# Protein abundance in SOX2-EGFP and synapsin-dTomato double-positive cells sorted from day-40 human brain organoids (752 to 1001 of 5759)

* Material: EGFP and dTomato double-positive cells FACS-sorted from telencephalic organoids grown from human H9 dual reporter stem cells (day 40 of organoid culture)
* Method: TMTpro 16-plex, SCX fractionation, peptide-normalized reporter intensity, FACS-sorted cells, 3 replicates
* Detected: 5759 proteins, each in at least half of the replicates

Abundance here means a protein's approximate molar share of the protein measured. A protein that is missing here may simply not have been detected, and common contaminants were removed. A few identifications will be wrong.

symbol,abundance (%)
CHMP4B,0.032
SRP72,0.031
HNRNPH2,0.031
CETN2,0.031
NDUFB1,0.031
PGM2L1,0.031
EIF3L,0.031
IK,0.031
VPS35,0.031
SLC25A5,0.031
MAPK1,0.031
ECH1,0.031
NAE1,0.031
GGCT,0.031
SEPTIN5,0.031
ARL6IP5,0.031
SNRNP200,0.031
HDAC2,0.031
MECP2,0.031
UBAP2L,0.031
HSPH1,0.031
EIF2B1,0.031
TMED10,0.031
SUMO3,0.031
SUCLA2,0.031
PRKRA,0.031
ALDOC,0.031
MPDU1,0.031
CSE1L,0.031
GSTM2,0.031
C11orf98,0.031
DCTN6,0.031
TIA1,0.03
MESD,0.03
ALDH3A2,0.03
LBR,0.03
PPP5C,0.03
GARS1,0.03
CPNE1,0.03
RANGAP1,0.03
SNW1,0.03
PPIH,0.03
ANXA6,0.03
GLUD1,0.03
NHP2,0.03
YTHDC1,0.03
TRA2A,0.03
PSMB1,0.03
CUL3,0.03
NUDT3,0.03
EIF5,0.03
ADAR,0.03
SLC25A11,0.03
HK1,0.03
TERF2IP,0.03
CAB39,0.03
NOVA1,0.03
FDFT1,0.03
DCTN3,0.03
ENSA,0.03
CTCF,0.03
ESD,0.03
EIF3B,0.03
U2SURP,0.03
COX7A2,0.03
PSMD6,0.03
ASAH1,0.03
CTPS2,0.03
TPR,0.03
MTCH2,0.03
RPA3,0.029
AKR7A2,0.029
COX7C,0.029
SUGP2,0.029
RHEB,0.029
NDUFA5,0.029
HEBP2,0.029
CORO1A,0.029
RBM12,0.029
HADHB,0.029
DNAJB1,0.029
CMBL,0.029
YARS1,0.029
DLST,0.029
LTA4H,0.029
NDUFB4,0.029
BUD31,0.029
PSMD7,0.029
UBE2V2,0.029
MAT2B,0.029
NDUFS6,0.029
ACLY,0.029
NUCB2,0.029
HSDL1,0.029
CYB5A,0.029
GLYR1,0.029
CHLSN,0.029
RAB3A,0.029
SCARB2,0.029
NAP1L4,0.029
PPM1G,0.029
UQCRC1,0.029
CZIB,0.029
EIF3E,0.029
HACD3,0.029
COX5A,0.028
NDUFS3,0.028
CDC5L,0.028
UQCRQ,0.028
PSMD13,0.028
HADHA,0.028
ATP6V1A,0.028
GMFB,0.028
FRG1,0.028
EPRS1,0.028
PUDP,0.028
SEC61B,0.028
ATP6V1F,0.028
YIPF5,0.028
NPC2,0.028
PRDX4,0.028
RDH11,0.028
BCAS2,0.028
ACAT1,0.028
PGM1,0.028
SF3A2,0.028
NAXE,0.028
LSM7,0.028
PITPNB,0.028
TRAPPC3,0.028
AHSA1,0.028
GNAI2,0.028
HGS,0.028
FH,0.028
COPB2,0.028
ARPC5,0.028
KIF5B,0.028
CHMP1B,0.028
MTCL3,0.027
EIF3F,0.027
SND1,0.027
ATP5F1D,0.027
ATIC,0.027
PPIF,0.027
NDUFS4,0.027
TTC9C,0.027
KHDRBS3,0.027
ANP32E,0.027
PRPF40A,0.027
RAE1,0.027
HSPB1,0.027
DNM1L,0.027
ATP6V1G1,0.027
DNAJA2,0.027
MRPL58,0.027
SRP19,0.027
CD59,0.027
LMAN2,0.027
DDX23,0.027
RPS27A,0.027
PMVK,0.027
RSL1D1,0.027
SELENOH,0.027
NDUFV1,0.027
FLNA,0.027
RAMAC,0.027
SEPHS1,0.026
IPO5,0.026
RDX,0.026
ACBD7,0.026
SUGT1,0.026
HSBP1,0.026
CLNS1A,0.026
BAZ1B,0.026
CHCHD2,0.026
UQCR10,0.026
COPE,0.026
ATXN10,0.026
CPNE3,0.026
TSC22D3,0.026
LSS,0.026
LANCL1,0.026
HTATSF1,0.026
MVD,0.026
VPS29,0.026
MIEN1,0.026
HSD17B4,0.026
CPSF7,0.026
WDR1,0.026
PHYHIPL,0.026
SNX3,0.026
SMS,0.026
EIF3I,0.026
POR,0.026
NIPSNAP3A,0.026
UBE2K,0.026
ERLIN2,0.026
CORO2B,0.026
SPIN1,0.026
UBFD1,0.026
SEC22B,0.026
SNX1,0.026
GTF2F1,0.026
CTTN,0.026
HINT3,0.026
ATP6V1G2,0.026
TMEM263,0.026
ARL6IP1,0.026
TPD52L2,0.025
EIF2S3,0.025
LAMTOR2,0.025
SBDS,0.025
AARS1,0.025
DAP,0.025
RBBP7,0.025
DDT,0.025
PPIL3,0.025
CYRIB,0.025
SNAP91,0.025
IPO9,0.025
SSR4,0.025
HCFC1,0.025
CELF1,0.025
FKBP2,0.025
CALB2,0.025
SOD2,0.025
MSH2,0.025
STX7,0.025
DUSP3,0.025
TXNRD1,0.025
MYL12B,0.025
EIF6,0.025
IMPA1,0.025
TMOD2,0.025
DNAJB11,0.025
BRK1,0.025
DIABLO,0.025
KYAT3,0.025
UBXN7,0.025
UBXN1,0.025
PRPF31,0.025
WBP2,0.025
SART3,0.025
SERPINH1,0.025
PITPNA,0.025
ACIN1,0.025
CHD4,0.025
GPM6A,0.025
PDS5B,0.025
LUC7L,0.025